## Bacillus subtilis metN (Methionine import ATP-binding protein MetN)

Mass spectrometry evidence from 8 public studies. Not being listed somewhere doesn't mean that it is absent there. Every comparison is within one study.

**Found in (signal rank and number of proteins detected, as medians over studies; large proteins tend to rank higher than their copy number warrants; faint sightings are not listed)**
* pellicle biofilm | #320 of 2500 (1 study)
* cultured cells | #590 of 1700 (6 studies, 500 to 1100)
* spores | #1000 of 1800 (1 study)

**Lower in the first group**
* 3% ethanol (60 min) vs untreated [Bacillus subtilis PY79 wild-type cells]: 1.6-fold (n=3)
* 3% ethanol (60 min) vs untreated, in stressosome deletion strain [Bacillus subtilis PY79 cells with clean deletion of rsbRA-rsbS and all other stressosome components]: 1.8-fold (n=3)
* 3% ethanol (60 min) vs untreated, in rsbRA/rsbS stop-codon strain [Bacillus subtilis PY79 cells with stop codons in rsbRA and rsbS and deletion of other stressosome components]: 1.9-fold (n=3)
* 60 min at 54 °C vs before heat shock, ymcA deletion [Bacillus subtilis cultures grown in LB medium at 37 °C]: 1.7-fold (n=3)
* transition phase vs late exponential phase, ymcA deletion [Bacillus subtilis 168 cells grown in LB]: 1.5-fold (n=4)
* transition phase vs late exponential phase, (p)ppGpp0 mutant [Bacillus subtilis 168 cells grown in LB]: 1.6-fold (n=4)